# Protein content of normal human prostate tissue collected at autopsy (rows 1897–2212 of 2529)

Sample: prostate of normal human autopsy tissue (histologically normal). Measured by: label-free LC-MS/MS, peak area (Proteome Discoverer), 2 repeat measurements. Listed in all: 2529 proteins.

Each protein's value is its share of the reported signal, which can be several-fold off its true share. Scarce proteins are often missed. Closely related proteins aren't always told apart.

Rank,Symbol,Protein,Amount (ppm)
1897,XPO1,Exportin-1,15
1898,RPS23,Small ribosomal subunit protein uS12,15
1899,HERC4,Probable E3 ubiquitin-protein ligase HERC4,15
1900,UQCRH,"Cytochrome b-c1 complex subunit 6, mitochondrial",15
1901,CTSL,Procathepsin L,15
1902,CAND2,Cullin-associated NEDD8-dissociated protein 2,15
1903,RPE,Ribulose-phosphate 3-epimerase,15
1904,NT5DC1,5'-nucleotidase domain-containing protein 1,15
1905,IARS2,"Isoleucine--tRNA ligase, mitochondrial",15
1906,ADK,Adenosine kinase,15
1907,LRRC47,Leucine-rich repeat-containing protein 47,15
1908,HLA-DPA1,"HLA class II histocompatibility antigen, DP alpha 1 chain",15
1909,CPM,Carboxypeptidase M,15
1910,CANT1,Soluble calcium-activated nucleotidase 1,15
1911,CXADR,Coxsackievirus and adenovirus receptor,15
1912,ANKFY1,Rabankyrin-5,15
1913,SLC25A13,"Electrogenic aspartate/glutamate antiporter SLC25A13, mitochondrial",15
1914,CLYBL,"Citramalyl-CoA lyase, mitochondrial",15
1915,PRXL2B,Prostamide/prostaglandin F synthase,15
1916,THYN1,Thymocyte nuclear protein 1,15
1917,PTGS1,Prostaglandin G/H synthase 1,15
1918,RPL10,Large ribosomal subunit protein uL16,15
1919,TOMM70,Mitochondrial import receptor subunit TOM70,14
1920,LZTFL1,Leucine zipper transcription factor-like protein 1,14
1921,ESYT1,Extended synaptotagmin-1,14
1922,SULT2B1,Sulfotransferase 2B1,14
1923,EIF5B,Eukaryotic translation initiation factor 5B,14
1924,AP1M1,AP-1 complex subunit mu-1,14
1925,SAR1A,Small COPII coat GTPase SAR1A,14
1926,MYO6,Unconventional myosin-VI,14
1927,OXR1,Oxidation resistance protein 1,14
1928,GMPS,GMP synthase [glutamine-hydrolyzing],14
1929,DDX3Y,ATP-dependent RNA helicase DDX3Y,14
1930,LYPLAL1,Lysophospholipase-like protein 1,14
1931,GOSR2,Golgi SNAP receptor complex member 2,14
1932,QNG1,Queuosine 5'-phosphate N-glycosylase/hydrolase,14
1933,ALCAM,CD166 antigen,14
1934,RPL3L,Ribosomal protein uL3-like,14
1935,SRC,Proto-oncogene tyrosine-protein kinase Src,14
1936,HNRNPUL2,Heterogeneous nuclear ribonucleoprotein U-like protein 2,14
1937,STMN2,Stathmin-2,14
1938,STMN1,Stathmin,14
1939,PPM1B,Protein phosphatase 1B,14
1940,S100A13,Protein S100-A13,14
1941,HSPBP1,Hsp70-binding protein 1,14
1942,ACTL6A,Actin-like protein 6A,14
1943,TPR,Nucleoprotein TPR,14
1944,LRBA,Lipopolysaccharide-responsive and beige-like anchor protein,14
1945,CHCHD3,MICOS complex subunit MIC19,14
1946,GSTK1,Glutathione S-transferase kappa 1,14
1947,CRACR2A,EF-hand calcium-binding domain-containing protein 4B,13
1948,AKT1,RAC-alpha serine/threonine-protein kinase,13
1949,FARSA,Phenylalanine--tRNA ligase alpha subunit,13
1950,JPT2,Jupiter microtubule associated homolog 2,13
1951,JAK3,Tyrosine-protein kinase JAK3,13
1952,SRP14,Signal recognition particle 14 kDa protein,13
1953,NIBAN2,Protein Niban 2,13
1954,EPN1,Epsin-1,13
1955,NTPCR,Cancer-related nucleoside-triphosphatase,13
1956,SELENOM,Selenoprotein M,13
1957,TFF1,Trefoil factor 1,13
1958,HDDC2,5'-deoxynucleotidase HDDC2,13
1959,DGUOK,"Deoxyguanosine kinase, mitochondrial",13
1960,NMT1,Glycylpeptide N-tetradecanoyltransferase 1,13
1961,PPT1,Palmitoyl-protein thioesterase 1,13
1962,RER1,Protein RER1,13
1963,RANGAP1,Ran GTPase-activating protein 1,13
1964,CACNA2D1,Voltage-dependent calcium channel subunit alpha-2/delta-1,13
1965,SLC14A1,Urea transporter 1,13
1966,UAP1,UDP-N-acetylhexosamine pyrophosphorylase,13
1967,PPM1F,Protein phosphatase 1F,13
1968,NCKAP1,Nck-associated protein 1,13
1969,CD109,CD109 antigen,13
1970,OSBP,Oxysterol-binding protein 1,13
1971,TOP2B,DNA topoisomerase 2-beta,13
1972,CRYBG1,Beta/gamma crystallin domain-containing protein 1,13
1973,NRAS,GTPase NRas,13
1974,PFDN6,Prefoldin subunit 6,13
1975,UBAP2L,Ubiquitin-associated protein 2-like,13
1976,TJP1,Tight junction protein 1,13
1977,UBE2L6,Ubiquitin/ISG15-conjugating enzyme E2 L6,13
1978,CUL4B,Cullin-4B,13
1979,APOB,Apolipoprotein B-100,13
1980,WASF2,Actin-binding protein WASF2,13
1981,KPNA3,Importin subunit alpha-4,13
1982,DKK3,Dickkopf-related protein 3,13
1983,LRRFIP1,Leucine-rich repeat flightless-interacting protein 1,13
1984,FKBP7,Peptidyl-prolyl cis-trans isomerase FKBP7,13
1985,AGO2,Protein argonaute-2,13
1986,C8B,Complement component C8 beta chain,13
1987,PDXDC1,Pyridoxal-dependent decarboxylase domain-containing protein 1,13
1988,MAN2B2,Epididymis-specific alpha-mannosidase,13
1989,COPZ1,Coatomer subunit zeta-1,13
1990,EGFLAM,Pikachurin,12
1991,PLXDC2,Plexin domain-containing protein 2,12
1992,PPL,Periplakin,12
1993,CFHR5,Complement factor H-related protein 5,12
1994,RTN3,Reticulon-3,12
1995,OGA,Protein O-GlcNAcase,12
1996,VPS26C,Vacuolar protein sorting-associated protein 26C,12
1997,RPTOR,Regulatory-associated protein of mTOR,12
1998,PPP6C,Serine/threonine-protein phosphatase 6 catalytic subunit,12
1999,PML,Protein PML,12
2000,RUVBL2,RuvB-like 2,12
2001,EPX,Eosinophil peroxidase,12
2002,PTGES2,Prostaglandin E synthase 2,12
2003,JPT1,Jupiter microtubule associated homolog 1,12
2004,AGO1,Protein argonaute-1,12
2005,DNAJC9,DnaJ homolog subfamily C member 9,12
2006,SNRPF,Small nuclear ribonucleoprotein F,12
2007,PRKG2,cGMP-dependent protein kinase 2,12
2008,LRRC57,Leucine-rich repeat-containing protein 57,12
2009,ACOX3,Peroxisomal acyl-coenzyme A oxidase 3,12
2010,MT1H,Metallothionein-1H,12
2011,WDR37,WD repeat-containing protein 37,12
2012,RCC2,Protein RCC2,12
2013,AGO3,Protein argonaute-3,12
2014,C1QA,Complement C1q subcomponent subunit A,12
2015,FMC1,Protein FMC1 homolog,12
2016,TMX4,Thioredoxin-related transmembrane protein 4,12
2017,SLC12A2,Solute carrier family 12 member 2,12
2018,LEMD2,LEM domain-containing protein 2,12
2019,TC2N,Tandem C2 domains nuclear protein,12
2020,KARS1,Lysine--tRNA ligase,12
2021,IGHV3-9,Immunoglobulin heavy variable 3-9,12
2022,HINT3,Adenosine 5'-monophosphoramidase HINT3,12
2023,GALNT7,N-acetylgalactosaminyltransferase 7,12
2024,ANK3,Ankyrin-3,12
2025,GUSB,Beta-glucuronidase,12
2026,SRP54,Signal recognition particle subunit SRP54,12
2027,LANCL2,LanC-like protein 2,12
2028,G3BP2,Ras GTPase-activating protein-binding protein 2,12
2029,NUBP2,Cytosolic Fe-S cluster assembly factor NUBP2,12
2030,SH3GLB2,Endophilin-B2,12
2031,ANKRD17,Ankyrin repeat domain-containing protein 17,12
2032,ANKHD1,Ankyrin repeat and KH domain-containing protein 1,12
2033,SNRPB2,U2 small nuclear ribonucleoprotein B'',12
2034,PRKAA1,5'-AMP-activated protein kinase catalytic subunit alpha-1,12
2035,TPP2,Tripeptidyl-peptidase 2,12
2036,KLC2,Kinesin light chain 2,12
2037,NDRG3,Protein NDRG3,11
2038,GBF1,Golgi-specific brefeldin A-resistance guanine nucleotide exchange factor 1,11
2039,RPL18,Large ribosomal subunit protein eL18,11
2040,NDUFA7,NADH dehydrogenase [ubiquinone] 1 alpha subcomplex subunit 7,11
2041,GBE1,"1,4-alpha-glucan-branching enzyme",11
2042,MCCC1,"Methylcrotonoyl-CoA carboxylase subunit alpha, mitochondrial",11
2043,DOHH,Deoxyhypusine hydroxylase,11
2044,PDE5A,"cGMP-specific 3',5'-cyclic phosphodiesterase",11
2045,PAK3,Serine/threonine-protein kinase PAK 3,11
2046,SCGB1A1,Uteroglobin,11
2047,CTPS2,CTP synthase 2,11
2048,PRKAR1A,cAMP-dependent protein kinase type I-alpha regulatory subunit,11
2049,GET3,ATPase GET3,11
2050,NFU1,"NFU1 iron-sulfur cluster scaffold homolog, mitochondrial",11
2051,CASK,Peripheral plasma membrane protein CASK,11
2052,GPC4,Glypican-4,11
2053,GOLGA2,Golgin subfamily A member 2,11
2054,CMC4,Cx9C motif-containing protein 4,11
2055,PAFAH1B3,Platelet-activating factor acetylhydrolase IB subunit alpha1,11
2056,RBP1,Retinol-binding protein 1,11
2057,UBQLN2,Ubiquilin-2,11
2058,UBQLN1,Ubiquilin-1,11
2059,PSMC2,26S proteasome regulatory subunit 7,11
2060,CHMP4B,Charged multivesicular body protein 4b,11
2061,ARFGEF1,Brefeldin A-inhibited guanine nucleotide-exchange protein 1,11
2062,ARFGEF2,Brefeldin A-inhibited guanine nucleotide-exchange protein 2,11
2063,SLC1A5,Neutral amino acid transporter B(0),11
2064,CAPN5,Calpain-5,11
2065,DDX5,Probable ATP-dependent RNA helicase DDX5,11
2066,GATD1,Glutamine amidotransferase-like class 1 domain-containing protein 1,11
2067,PSMC4,26S proteasome regulatory subunit 6B,11
2068,GCHFR,GTP cyclohydrolase 1 feedback regulatory protein,11
2069,INPP5F,Phosphatidylinositide phosphatase SAC2,11
2070,EML1,Echinoderm microtubule-associated protein-like 1,11
2071,CYB5B,Cytochrome b5 type B,11
2072,IPO7,Importin-7,11
2073,SZRD1,SUZ RNA-binding domain-containing,11
2074,PTN,Pleiotrophin,11
2075,GBA1,Lysosomal acid glucosylceramidase,11
2076,NLRX1,NLR family member X1,10
2077,WASHC2A,WASH complex subunit 2A,10
2078,WASHC2C,WASH complex subunit 2C,10
2079,ATRN,Attractin,10
2080,AGO4,Protein argonaute-4,10
2081,PPP2R2D,Serine/threonine-protein phosphatase 2A 55 kDa regulatory subunit B delta isoform,10
2082,PPP2R2A,Serine/threonine-protein phosphatase 2A 55 kDa regulatory subunit B alpha isoform,10
2083,UQCRB,Cytochrome b-c1 complex subunit 7,10
2084,PSMD4,26S proteasome non-ATPase regulatory subunit 4,10
2085,HSD17B8,(3R)-3-hydroxyacyl-CoA dehydrogenase,10
2086,CHGA,Chromogranin-A,10
2087,CCS,Copper chaperone for superoxide dismutase,10
2088,ARPC3,Actin-related protein 2/3 complex subunit 3,10
2089,SSC5D,Soluble scavenger receptor cysteine-rich domain-containing protein SSC5D,10
2090,PDHX,"Pyruvate dehydrogenase protein X component, mitochondrial",10
2091,DNAJA1,DnaJ homolog subfamily A member 1,10
2092,ATP9A,Probable phospholipid-transporting ATPase IIA,10
2093,CAPS,Calcyphosin,10
2094,EML4,Echinoderm microtubule-associated protein-like 4,10
2095,NIPBL,Nipped-B-like protein,10
2096,GNMT,Glycine N-methyltransferase,10
2097,SNRNP70,U1 small nuclear ribonucleoprotein 70 kDa,10
2098,MMAB,Corrinoid adenosyltransferase MMAB,10
2099,CTBP2,C-terminal-binding protein 2,10
2100,SLK,STE20-like serine/threonine-protein kinase,10
2101,TAOK1,Serine/threonine-protein kinase TAO1,10
2102,TAOK3,Serine/threonine-protein kinase TAO3,10
2103,EIF4H,Eukaryotic translation initiation factor 4H,10
2104,EFHD2,EF-hand domain-containing protein D2,10
2105,LAMP2,Lysosome-associated membrane glycoprotein 2,10
2106,MACROD1,ADP-ribose glycohydrolase MACROD1,10
2107,GLTP,Glycolipid transfer protein,10
2108,SPCS2,Signal peptidase complex subunit 2,10
2109,CTBP1,C-terminal-binding protein 1,10
2110,PLXNB2,Plexin-B2,10
2111,GORASP2,Golgi reassembly-stacking protein 2,10
2112,CACYBP,Calcyclin-binding protein,9.9
2113,ECHDC2,"Enoyl-CoA hydratase domain-containing protein 2, mitochondrial",9.9
2114,PAK1,Serine/threonine-protein kinase PAK 1,9.8
2115,LRRC1,Leucine-rich repeat-containing protein 1,9.8
2116,WDR44,WD repeat-containing protein 44,9.7
2117,ISCU,Iron-sulfur cluster assembly enzyme ISCU,9.6
2118,CSPG4,Chondroitin sulfate proteoglycan 4,9.6
2119,ABCF1,ATP-binding cassette sub-family F member 1,9.6
2120,SSH3,Protein phosphatase Slingshot homolog 3,9.6
2121,TOR1B,Torsin-1B,9.6
2122,MELTF,Melanotransferrin,9.6
2123,SMARCC2,SWI/SNF complex subunit SMARCC2,9.6
2124,PSPH,Phosphoserine phosphatase,9.5
2125,DNM1L,Dynamin-1-like protein,9.5
2126,KANK2,KN motif and ankyrin repeat domain-containing protein 2,9.4
2127,CHMP3,Charged multivesicular body protein 3,9.4
2128,ITGB4,Integrin beta-4,9.4
2129,PLA2G2A,"Phospholipase A2, membrane associated",9.4
2130,LGMN,Legumain,9.4
2131,COG8,Conserved oligomeric Golgi complex subunit 8,9.4
2132,CCDC6,Coiled-coil domain-containing protein 6,9.3
2133,FBXO22,F-box only protein 22,9.3
2134,ASPH,Aspartyl/asparaginyl beta-hydroxylase,9.3
2135,PSMG1,Proteasome assembly chaperone 1,9.3
2136,IAH1,Isoamyl acetate-hydrolyzing esterase 1 homolog,9.2
2137,PFDN5,Prefoldin subunit 5,9.2
2138,SF3B2,Splicing factor 3B subunit 2,9.2
2139,NDUFS5,NADH dehydrogenase [ubiquinone] iron-sulfur protein 5,9.2
2140,EXOC2,Exocyst complex component 2,9.2
2141,XRN2,5'-3' exoribonuclease 2,9.1
2142,IDH3B,"Isocitrate dehydrogenase [NAD] subunit beta, mitochondrial",9.1
2143,CLGN,Calmegin,9.1
2144,INMT,Indolethylamine N-methyltransferase,9.1
2145,ASRGL1,Isoaspartyl peptidase/L-asparaginase,9
2146,AOX1,Aldehyde oxidase,9
2147,ADRM1,Proteasomal ubiquitin receptor ADRM1,9
2148,LARS1,"Leucine--tRNA ligase, cytoplasmic",9
2149,PSME3,Proteasome activator complex subunit 3,9
2150,SARS2,"Serine--tRNA ligase, mitochondrial",8.9
2151,SCAMP3,Secretory carrier-associated membrane protein 3,8.9
2152,DDRGK1,DDRGK domain-containing protein 1,8.9
2153,ARSB,Arylsulfatase B,8.9
2154,CHIT1,Chitotriosidase-1,8.9
2155,CLIP1,CAP-Gly domain-containing linker protein 1,8.9
2156,LIMCH1,LIM and calponin homology domains-containing protein 1,8.9
2157,CRABP1,Cellular retinoic acid-binding protein 1,8.8
2158,MTX2,Metaxin-2,8.8
2159,ERI3,ERI1 exoribonuclease 3,8.8
2160,PSMC5,26S proteasome regulatory subunit 8,8.8
2161,DDOST,Dolichyl-diphosphooligosaccharide--protein glycosyltransferase 48 kDa subunit,8.8
2162,PITHD1,PITH domain-containing protein 1,8.7
2163,DKC1,H/ACA ribonucleoprotein complex subunit DKC1,8.7
2164,ALKBH5,RNA demethylase ALKBH5,8.7
2165,FBLIM1,Filamin-binding LIM protein 1,8.6
2166,NIT1,Deaminated glutathione amidase,8.6
2167,Q6ZSR9,Uncharacterized protein FLJ45252,8.6
2168,FTO,Alpha-ketoglutarate-dependent dioxygenase FTO,8.5
2169,VPS45,Vacuolar protein sorting-associated protein 45,8.5
2170,BCS1L,Mitochondrial chaperone BCS1,8.5
2171,CDS2,Phosphatidate cytidylyltransferase 2,8.5
2172,PRKCB,Protein kinase C beta type,8.5
2173,MYO1D,Unconventional myosin-Id,8.5
2174,NDUFB11,"NADH dehydrogenase [ubiquinone] 1 beta subcomplex subunit 11, mitochondrial",8.5
2175,CUL4A,Cullin-4A,8.4
2176,AFDN,Afadin,8.3
2177,REEP6,Receptor expression-enhancing protein 6,8.3
2178,TOLLIP,Toll-interacting protein,8.3
2179,RAP1GDS1,Rap1 GTPase-GDP dissociation stimulator 1,8.3
2180,PSMD1,26S proteasome non-ATPase regulatory subunit 1,8.3
2181,C1S,Complement C1s subcomponent,8.3
2182,CRIP1,Cysteine-rich protein 1,8.2
2183,PPP2R5E,Serine/threonine-protein phosphatase 2A 56 kDa regulatory subunit epsilon isoform,8.2
2184,RNASE4,Ribonuclease 4,8.2
2185,EMD,Emerin,8.2
2186,NXN,Nucleoredoxin,8.2
2187,DCTD,Deoxycytidylate deaminase,8.1
2188,HCLS1,Hematopoietic lineage cell-specific protein,8
2189,TNKS1BP1,182 kDa tankyrase-1-binding protein,8
2190,CHMP2A,Charged multivesicular body protein 2a,8
2191,UFC1,Ubiquitin-fold modifier-conjugating enzyme 1,8
2192,PGP,Glycerol-3-phosphate phosphatase,8
2193,PRMT5,Protein arginine N-methyltransferase 5,7.9
2194,LNPK,Endoplasmic reticulum junction formation protein lunapark,7.9
2195,RAB17,Ras-related protein Rab-17,7.9
2196,TM9SF3,Transmembrane 9 superfamily member 3,7.9
2197,CNOT9,CCR4-NOT transcription complex subunit 9,7.9
2198,FKBP1A,Peptidyl-prolyl cis-trans isomerase FKBP1A,7.8
2199,RANBP6,Ran-binding protein 6,7.8
2200,WASL,Actin nucleation-promoting factor WASL,7.8
2201,C2,Complement C2,7.8
2202,CCDC47,PAT complex subunit CCDC47,7.8
2203,STK24,Serine/threonine-protein kinase 24,7.8
2204,ARHGAP6,Rho GTPase-activating protein 6,7.7
2205,SETD7,Histone-lysine N-methyltransferase SETD7,7.7
2206,RMDN1,Regulator of microtubule dynamics protein 1,7.7
2207,LBP,Lipopolysaccharide-binding protein,7.6
2208,TRAPPC3,Trafficking protein particle complex subunit 3,7.6
2209,PHF5A,PHD finger-like domain-containing protein 5A,7.6
2210,SLC35B2,Adenosine 3'-phospho 5'-phosphosulfate transporter 1,7.6
2211,ARFGEF3,Brefeldin A-inhibited guanine nucleotide-exchange protein 3,7.6
2212,NDUFA6,NADH dehydrogenase [ubiquinone] 1 alpha subcomplex subunit 6,7.6